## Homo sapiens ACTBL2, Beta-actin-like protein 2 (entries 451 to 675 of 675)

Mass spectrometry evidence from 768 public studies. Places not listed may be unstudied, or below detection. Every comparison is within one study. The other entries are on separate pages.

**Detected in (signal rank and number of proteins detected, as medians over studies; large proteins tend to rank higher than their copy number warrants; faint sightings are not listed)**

N/TERT keratinocytes [#3000 of 4700 (1 study)]
NCI-H660 cells [#4300 of 9500 (1 study)]
BT-20 cells [#4000 of 8100 (1 study)]
cortical organoids [#3100 of 4800 (1 study)]
CD4+CCR6+ T cells [#3200 of 5000 (1 study)]
naive pluripotent stem cells [#3000 of 4300 (1 study)]
VL-17A cells [#3600 of 6100 (1 study)]
mesenchymal stem cells [#3700 of 6300 (1 study)]
mesangial cells [#3900 of 6800 (1 study)]
MDA-MB-231-LM2 cells [#3500 of 5600 (1 study)]
pancreas [#3800 of 6400 (1 study)]
pancreatic neuroendocrine neoplasm [#4000 of 7000 (1 study)]
MCF7 and T47D cells [#4100 of 7400 (1 study)]
microglia [#4200 of 7200 (1 study)]
A549 cells (Homo sapiens with Simian adenovirus Y25 with Severe acute respiratory syndrome coronavirus 2) [#4000 of 6400 (1 study)]
iPSC-derived neural cells [#4600 of 8300 (1 study)]
Ewing sarcoma xenograft tumors (Homo sapiens with Mus musculus) [#3900 of 5600 (1 study)]
LPS141 cells [#4900 of 8200 (1 study)]
fibroblasts (Homo sapiens with human cytomegalovirus) [#4400 of 6600 (1 study)]
NCI-H1975 cells [#4900 of 7900 (1 study)]
cancer cell lines [#4500 of 6600 (1 study)]
Huh7 cells (Homo sapiens with SARS coronavirus) [#4500 of 6500 (1 study)]
T-ALL cells [#4900 of 7500 (1 study)]
D283 Med cells [#5700 of 9600 (1 study)]
iPSC-derived neuronal cells [#5300 of 7600 (1 study)]
BLM cells [#5400 of 7700 (1 study)]
SK-MEL-147 cells [#5600 of 8000 (1 study)]
foreskin fibroblasts [#6100 of 8800 (1 study)]
Merkel cell carcinoma xenograft tumor (Homo sapiens with Mus musculus) [#7300 of 11000 (1 study)]

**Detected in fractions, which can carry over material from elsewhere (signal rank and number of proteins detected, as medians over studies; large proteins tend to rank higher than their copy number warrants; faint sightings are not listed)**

endometrial tumor, extracellular vesicles [#4 of 900 (1 study)]
foreskin fibroblasts, nucleus [#11 of 4500 (1 study)]
HEK293F cells, nucleus [#15 of 5100 (1 study)]
HEK293F cells, cytoplasm [#16 of 5700 (1 study)]
iPSC-derived astrocytes, extracellular vesicles [#15 of 2700 (1 study)]
foreskin fibroblasts, cytoplasm [#26 of 5900 (1 study)]
amniotic fluid, extracellular vesicles [#20 of 3400 (1 study)]
MRC-5 cells, membranes [#11 of 870 (1 study)]
HEK293 cells, chromatin [#31 of 4500 (1 study)]
NCCIT cells, membranes [#32 of 3400 (1 study)]
HEK293 cells, soluble fraction [#40 of 4300 (1 study)]
neuroblastoma xenograft, plasma membrane [#37 of 3300 (1 study)]
keratinocytes, culture medium [#22 of 1200 (1 study)]
NB-EBC1 cells, plasma membrane [#47 of 5000 (1 study)]
Wharton's jelly mesenchymal stem cells, culture medium [#8 of 120 (1 study)]
RPE1 cells, DNA-protein cross-links [#36 of 2200 (1 study)]
Kelly cells, plasma membrane [#52 of 3400 (1 study)]
aorta, whole extract [#43 of 2000 (1 study)]
H69AR cells, membranes [#31 of 830 (1 study)]
pancreatic cancer cell lines, nucleus [#62 of 2800 (1 study)]
LS1034 cells, culture medium [#89 of 5700 (1 study)]
brain white matter, myelin [#80 of 4600 (1 study)]
brain, extracellular vesicles [#60 of 2400 (2 studies, 26 to 93)]
myotubes, culture medium [#63 of 2500 (1 study)]
MCF10A cells, extracellular vesicles [#46 of 1300 (2 studies, 16 to 75)]
AGS cells, extracellular vesicles (Homo sapiens with Helicobacter pylori) [#52 of 1600 (1 study)]
Jurkat cells, extracellular vesicles [#59 of 1600 (1 study)]
retina, lysis buffer extract [#99 of 4400 (1 study)]
pancreatic cancer cell lines, cell surface [#91 of 3600 (1 study)]
mesenchymal stromal cells, extracellular vesicles [#74 of 2200 (1 study)]
middle frontal gyrus, membranes [#66 of 1700 (1 study)]
SW480 cells, culture medium [#130 of 5100 (1 study)]
dental pulp stem cells, culture medium [#87 of 2300 (1 study)]
urine, extracellular vesicles [#79 of 1700 (5 studies, 6 to 160)]
stem cells from human exfoliated deciduous teeth, culture medium [#100 of 2100 (1 study)]
A3.01 cells, extracellular vesicles [#63 of 770 (1 study)]
retina, RIPA buffer extract [#160 of 4600 (1 study)]
HEK293T cells, microsomes [#180 of 6400 (1 study)]
retina, extracellular vesicles [#83 of 1300 (1 study)]
AGS cells, extracellular vesicles [#95 of 1400 (1 study)]
ARPE-19 cells, extracellular vesicles [#110 of 1700 (1 study)]
wound fluid, peptide fraction (<30 kDa filtrate) [#77 of 840 (1 study)]
blood plasma, extracellular vesicles [#120 of 1800 (5 studies, 64 to 170)]
KBM-7 cells, chromatin [#160 of 3200 (1 study)]
blood plasma, depleted of abundant proteins [#140 of 2300 (4 studies, 110 to 180)]
hippocampus, lysis buffer extract [#220 of 4300 (1 study)]
NLF cells, plasma membrane [#220 of 4300 (1 study)]
P493-6 cells, membranes [#180 of 2700 (1 study)]
HUVEC, extracellular vesicles (Homo sapiens with Zika virus) [#88 of 660 (1 study)]
Man-13 embryonic stem cells, culture medium [#170 of 2300 (1 study)]
Huh7 cells, polysomes (Homo sapiens with Dengue virus) [#110 of 880 (1 study)]
saliva, extracellular vesicles [#130 of 1100 (1 study)]
bone marrow mesenchymal stromal cells, culture medium [#180 of 1900 (1 study)]
prefrontal cortex, extracellular vesicles [#120 of 820 (1 study)]
brain microvascular endothelial cells, extracellular vesicles [#170 of 1500 (3 studies, 71 to 350)]
Huh7 cells, polysomes [#140 of 990 (1 study)]
iPSC-derived cardiac fibroblast matrix, decellularized extracellular matrix [#340 of 5700 (1 study)]
platelets, extracellular vesicles [#140 of 810 (1 study)]
caudate nucleus, extracellular vesicles [#160 of 840 (1 study)]
MCF-12F cells, mitochondria [#250 of 2100 (1 study)]
adipocytes, mitochondria [#250 of 2000 (1 study)]
Huh7 cells, polysomes (Homo sapiens with Zika virus) [#180 of 960 (1 study)]
PANC-1 cells, extracellular vesicles [#300 of 2500 (1 study)]
blood serum, depleted of abundant proteins [#180 of 870 (3 studies, 140 to 200)]
K562 cells, mitochondria [#390 of 3100 (1 study)]
red blood cells, membranes [#240 of 1100 (1 study)]
pancreatic cancer cell lines, culture medium [#300 of 1800 (1 study)]
engineered vascular tissue, ECM-enriched extract (guanidine) [#650 of 7800 (1 study)]
Huh7 cells, polysomes (Homo sapiens with Poliovirus) [#230 of 990 (1 study)]
U2OS cells, chromatin [#460 of 3600 (2 studies, 350 to 560)]
T47D cells, mitochondria [#370 of 2100 (1 study)]
RPE-1 cells, cell-derived extracellular matrix [#290 of 1200 (1 study)]
A549 cells, early endosomes (Homo sapiens with Influenza A virus) [#770 of 7400 (1 study)]
HEK293T cells, lysosomes [#470 of 2600 (1 study)]
Expi293F cells, extracellular vesicles [#500 of 2900 (1 study)]
hippocampus, RIPA buffer extract [#640 of 4200 (1 study)]
ascites, extracellular vesicles [#550 of 2900 (1 study)]
HEK293 cells, exported nanoparticle-condensate complexes [#520 of 2500 (1 study)]
iPSC-derived motor neurons, synaptosomes [#620 of 3300 (1 study)]
MDA-MB-231 cells, mitochondria [#510 of 2100 (1 study)]
HCT116 cells, nucleus [#560 of 2300 (1 study)]
angular gyrus, Sarkosyl-soluble fraction [#850 of 4000 (1 study)]
T128 cells, cell surface [#770 of 2800 (1 study)]
HUVEC, culture medium [#850 of 3100 (1 study)]
myoblasts, membranes [#830 of 3000 (1 study)]
engineered vascular tissue, soluble extract [#1400 of 8100 (1 study)]
angular gyrus, sarkosyl-insoluble fraction [#1400 of 7500 (1 study)]
KE-37 cells, centrosomes [#890 of 3000 (1 study)]
A549 cells, late endosomes (Homo sapiens with Influenza A virus) [#1700 of 7200 (1 study)]
IMR-90 cells, soluble fraction [#1800 of 7100 (1 study)]

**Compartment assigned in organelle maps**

actin cytoskeleton [U2OS cells]
cytosol [SGBS adipocytes, iNeurons, A549 cells]

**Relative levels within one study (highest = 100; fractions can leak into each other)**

SUM149PT cells 100, BT-20 cells 76, HCC1143 cells 72, MDA-MB-157 cells 68, down to T47D cells 52
CAL-33 cells 100, SK-N-AS cells 88, Jurkat cells 67, HEK293T cells 48
SNU-387 cells 100, SNU-182 cells 64, Hep3B cells 50, HLE cells 47, down to PLC/PRF/5 cells 24
MCF7 cells 100, GAMG cells 31
PH5CH-LTm cells 100, SNU-387 cells 60, PH5CM-LTb1 cells 49, SNU-182 cells 38, down to PLC/PRF/5 cells 14
NLF cells 100, SH-SY5Y cells 88, NBL-S cells 46
GIN31 cells 100, astrocytes 66, GIN8 cells 48, GIN28 cells 37
gastric tumor stroma 100, gastric tumor tissue immune cells 92, gastric tumor tissue 17
MCF-12F cells mitochondria 100, T47D cells mitochondria 53, MDA-MB-231 cells mitochondria 32
NOMO-1 cells 100, MOLM-16 cells 41, K562 cells 39
fractions of HEK293T cells: microsomes 100, whole 39, REEP5-positive ER membrane vesicles 14
fractions of HEK293T cells: microsomes 100, whole 62, SEC61b-positive ER membrane vesicles 30
fractions of MDA-MB-231 cells: motile vesicles 100, large extracellular vesicles 80, blebbisomes 71, small extracellular vesicles 21

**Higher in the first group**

riboflavin-deficient vs 1 µM riboflavin medium, 144 h — human A375 melanoma cells — 1.6x (n=5)
activated platelet-rich plasma vs platelet-poor plasma — blood plasma fractions of elderly patients after depletion of abundant proteins — 4.3x (n=32)
triple-negative breast tumor vs matched adjacent non-tumor tissue — surgically resected breast tissue from patients with triple-negative breast cancer — 1.5x (n=9)
PIM3 overexpression vs empty vector control — stably transduced human cultured cells — 14x (n=3)
covalent PIN1 inhibitor CL71 vs DMSO — cultured human cells — 1.7x (n=2)
covalent PIN1 inhibitor CL74 vs DMSO — cultured human cells — 2x (n=2)
Barrett's esophagus vs normal esophagus — esophageal biopsies from humans — 7x (n=5)
TGFB1 (10 ng/mL, 48 h) vs untreated — human HCCLM3 hepatocellular carcinoma cells — 1.6x (n=3)
KRAS G13D vs wild-type KRAS expression — human HEK293 Flp-In T-REx cells with tetracycline-induced KRAS-APEX2 fusion — quantified only in G13D (n=3)
ATP5F1B knockout vs wild type — human HEK293 cells — 2.8x (n=3)
hypoxia (1% O2, 1 week) vs normoxia (21% O2) — human HEK293 wild-type cells — 2.9x (n=3)
MG132 vs DMSO in cysteine-free medium — human HEK293T cells — 2x (n=4)
MLN4924 vs DMSO in cysteine-free medium — human HEK293T cells — 1.5x (n=4)
day 12 of HC3X differentiation vs day 0 undifferentiated — human induced pluripotent stem cells undergoing hepatogenic differentiation — 2.3x (n=4)
day 20 of HC3X differentiation vs day 0 undifferentiated — human induced pluripotent stem cells undergoing hepatogenic differentiation — 2.3x (n=4)
sodium butyrate (0.5 mM, 5 days) vs undifferentiated — human HL-60 clone 15 cells — 1.8x (n=4)
sodium butyrate plus IL-5 (5 days) vs undifferentiated — human HL-60 clone 15 cells — 2.1x (n=4)
9 days of differentiation vs undifferentiated iPSCs — human iPSC-derived NGN2-induced glial-free excitatory neurons (igNeurons) differentiated from iPSCs — 3.1x (n=3)
day 40 neurons vs undifferentiated iPSCs — human iPSC-derived NGN2-induced glial-free excitatory neurons (igNeurons) differentiated from iPSCs — 2x (n=3)
day 7 of neuronal induction vs undifferentiated iPSCs — human iPSC-derived cells carrying doxycycline-inducible NGN2, cultured feeder-free — 2.4x (n=3)
day 14 of neuronal induction vs undifferentiated iPSCs — human iPSC-derived cells carrying doxycycline-inducible NGN2, cultured feeder-free — 2.5x (n=3)
pro-fibrotic conditions (no bFGF, higher seeding density) vs control (bFGF) — decellularized extracellular matrix deposited by iPSC-derived cardiac fibroblasts — 5.3x (n=3)
day 13 of differentiation vs day 0 iPSCs — human Ff-I01 iPSCs differentiated into hepatocyte-like cells in 2D culture — 1.7x (n=3)
day 17 of differentiation vs day 0 iPSCs — human Ff-I01 iPSCs differentiated into hepatocyte-like cells in 2D culture — 3x (n=2)
day 21 of differentiation vs day 0 iPSCs — human Ff-I01 iPSCs differentiated into hepatocyte-like cells in 2D culture — 2.3x (n=3)
activation for 6 h vs unstimulated — human Jurkat T cells — 2x (n=3)
activation for 18 h vs unstimulated — human Jurkat T cells — 1.9x (n=3)
LIN28A overexpression vs empty vector — human K562 cells stably transduced with a lentiviral vector — 2x (n=3)
TGF-β1 (10 days) vs untreated — human MCF10A cells — 1.4x (n=2)
radioresistant vs parental (radiosensitive) — human MDA-MB-231 triple-negative breast cancer cells — 1.9x (n=3)
talazoparib (50 nM, 48 h) vs DMSO — human MEL202 uveal melanoma cells with SF3B1 R625G mutation — 1.3x (n=3)
formalin-fixed paraffin-embedded vs fresh frozen preservation — WHO grade I meningioma tumour tissue from patients — 1.8x (n=8)
cisplatin-induced drug-resistant cells vs parental — single human PC3 prostate cancer cells — 3x (n=72)
hypoxia (1% O2, 24 h) vs normoxia (20% O2, 24 h) — primary proximal tubular epithelial cells cultured from human kidney — 1.3x (n=3)
12 h after enzymatic dissociation vs undissociated monolayer — human induced pluripotent stem cell-derived retinal pigment epithelium monolayers — 1.6x (n=3)
48 h after enzymatic dissociation vs undissociated monolayer — human induced pluripotent stem cell-derived retinal pigment epithelium monolayers — 1.5x (n=3)
palbociclib 6 days vs 2 days — human RPE1 cells arrested in G1 with palbociclib — 4.4x (n=3)
palbociclib alone (enlarged) vs palbociclib plus Torin1 for 6 days — human RPE1 cells arrested in G1 with palbociclib — 4.8x (n=3)
enlarged cells vs contact-inhibited cells, both in palbociclib for 6 days — human RPE1 cells arrested in G1 with palbociclib — 2.2x (n=3)
7 days after wounding vs 1 day after wounding — full-thickness skin biopsies from leg wounds of healthy older adults — 1.4x (n=14)
PMA-differentiated M0 macrophages vs undifferentiated THP-1 monocytes — PMA-differentiated human THP-1 macrophages vs human THP-1 cells — 2.4x (n=3)
reconditioning with whole blood vs decellularized — tissue-engineered human veins — 1.5x (n=15)
100 mM ethanol for 48 h vs untreated — human VL-17A cells (HepG2 derivative overexpressing alcohol dehydrogenase and CYP2E1) — 1.7x (n=5)

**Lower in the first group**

4 months after COVID-19 vs acute phase — serum from human adults depleted of abundant proteins — 1.9x (n=16)
primary colorectal cancer tumour vs normal colon tissue — formalin-fixed paraffin-embedded tissue from colorectal cancer patients — 7.1x (n=16)
30 days of differentiation vs undifferentiated stem cells — human neocortex-derived neuroepithelial stem cell cultures — 2x (n=3)
60 days of differentiation vs undifferentiated stem cells — human neocortex-derived neuroepithelial stem cell cultures — 2.1x (n=3)
90 days of differentiation vs undifferentiated stem cells — human neocortex-derived neuroepithelial stem cell cultures — 1.7x (n=3)
120 days of differentiation vs undifferentiated stem cells — human neocortex-derived neuroepithelial stem cell cultures — 1.6x (n=2)
ADAM12S overexpression vs ZsGreen control — human H1688 small cell lung cancer cells stably expressing ZsGreen — 1.8x (n=3)
filaggrin shRNA knockdown vs scrambled shRNA control — human HaCaT keratinocyte cells transduced with lentiviral shRNA — 1.7x (n=4)
HCMV infection (72 h) vs mock, in wild-type cells — human HFF-1 foreskin fibroblasts — 2.7x (n=4)
Torin2 (24 h) vs DMSO — human HMC3 microglial cells — 1.5x (n=3)
poliovirus (3 h) vs mock — polysomes isolated from human Huh7 cells — 4.5x (n=3)
poliovirus (4 h) vs mock — polysomes isolated from human Huh7 cells — 6.2x (n=3)
iPSC 201B7 vs parental dermal fibroblasts — human induced pluripotent stem cells 201B7 vs human dermal fibroblasts HDF1388 in culture — 4.2x (n=3)
day 60 vs day 5 of maturation, wild type — human iPSC-derived cardiomyocytes — 8.2x (n=3)
100 nM CG-428 (2 h) vs DMSO — human KM-12 colorectal cancer cells — 1.5x (n=3)
rosiglitazone vs DMSO (8 days) — in vitro differentiated human SGBS adipocytes — 1.5x (n=3)
chronic vs acute stimulation at day 8 — in vitro stimulated primary human T cells — 1.5x (n=3)

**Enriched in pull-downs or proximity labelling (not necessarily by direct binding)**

StcE E447D pull-down vs unenriched lysate — StcE E447D mucin pull-downs from human Capan-2 pancreatic cancer cell lysate vs human Capan-2 pancreatic cancer cell lysate — 2100x (n=3)
NDUFA9 pull-down vs mitochondrial-targeted control, empty vector, DMSO — streptavidin pull-downs of mitochondrial fractions from human cultured cells expressing TurboID (BF) fusions — 2.3x (n=3)
ATP5A pull-down vs mitochondrial-targeted control, empty vector, DMSO — streptavidin pull-downs of mitochondrial fractions from human cultured cells expressing TurboID (BF) fusions — 3.2x (n=3)
extracellular vesicles vs conditioned medium — extracellular vesicles from primary human dermal fibroblasts cultured in serum-free medium vs conditioned medium of primary human dermal fibroblasts cultured in serum-free medium — quantified only in DF vesicles (n=3)
PP1alpha pull-down vs GFP alone — Strep-Tactin pull-downs from human HEK293 Flp-In T-REx cells stably expressing Strep-HA tagged bait proteins — 5.3x (n=3)
endocytosed biotinylated capture vs control capture, hypoxia — streptavidin pull-downs from patient-derived glioblastoma culture U3047MG — 12x (n=3)
Flag-VHL pull-down vs control pull-down — anti-FLAG pull-downs from human RCC4 cells — quantified only in Flag-VHL (n=3)

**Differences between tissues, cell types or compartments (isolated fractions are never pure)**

late vs early endosomes, infected without amphotericin B — Homo sapiens A549 cells — 2.7x lower (n=3)
extracellular vesicles vs neat plasma — Homo sapiens blood plasma — 2.4x lower (n=2, technical repeats)
immune-enriched vs tumor-enriched cellular neighborhood — archival FFPE triple-negative breast cancer tissue, laser-microdissected cellular neighborhoods — 2x higher (n=4)
cancer-associated fibroblasts vs cancer cell lines — Homo sapiens — 2.3x higher (n=3)
nucleus vs cytosol, resting cells — Homo sapiens CD4+ T cells — 1.8x lower (n=3)
membrane/organelle fraction vs cytosol, resting cells — Homo sapiens CD4+ T cells — 2.5x lower (n=3)
artery vs adjacent parenchyma, non-demented control — Homo sapiens — 1.8x higher (n=4)
cultured fibroblasts vs cultured keratinocytes — Homo sapiens — 2.6x higher (n=5)
supermeres vs extracellular vesicle pellet, 3D culture — conditioned medium of human DiFi colorectal cancer cells — 2.1x lower (n=3)
heavy EVs vs small EVs — conditioned medium of human DiFi colorectal cancer cells grown in a 3D hollow-fiber bioreactor — quantified only in Small EVs (n=4)
non-vesicular fraction vs small EVs — conditioned medium of human DiFi colorectal cancer cells grown in a 3D hollow-fiber bioreactor — 10x lower (n=4)
fibroblasts vs embryonic stem cells — Homo sapiens — 1.6x higher (n=3)
nuclear vs cytoplasmic fraction, mock-infected — Homo sapiens foreskin fibroblasts — 6.3x higher (n=3)
tumor cell regions vs cancer-associated fibroblast regions — Homo sapiens — 5.1x lower (n=3)
nuclear fraction vs cytoplasmic fraction — Homo sapiens HEK293F cells — 2x higher (n=4)
microsomes vs cell lysate — human HEK293T cells expressing cleavable epitope-tagged SEC61b — 1.5x higher (n=3)
HepG2 cells vs PH5CH hepatocytes — Homo sapiens — 1.6x lower (n=3)
neurites vs somata, wild-type ZNF804A — Homo sapiens iPSC-derived cortical neurons — 2.1x higher (n=5)
blood vessels vs alveoli — laser-microdissected formalin-fixed paraffin-embedded lung sections from people with idiopathic pulmonary fibrosis — 2.6x higher (n=3)
MoVes vs small EVs — extracellular vesicles from human MDA-MB-231 breast cancer cells — 4.5x higher (n=3)
extracellular vesicle fraction vs soluble factor fraction — serum-free conditioned medium of human MRC5 lung fibroblasts — 12x higher (n=5)
whole adipose tissue vs stromal vascular fraction — Homo sapiens — 1.7x lower (n=7)

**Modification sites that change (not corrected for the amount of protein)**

Y295 phosphorylation (Q562R1): additional 10% serum (10 min) vs untreated — human SU-DHL-4 cells — 47x higher (n=4)
Y54 phosphorylation (Q562R1): 10% serum (10 min) vs untreated — human ML-1 cells — 1.8x lower (n=4)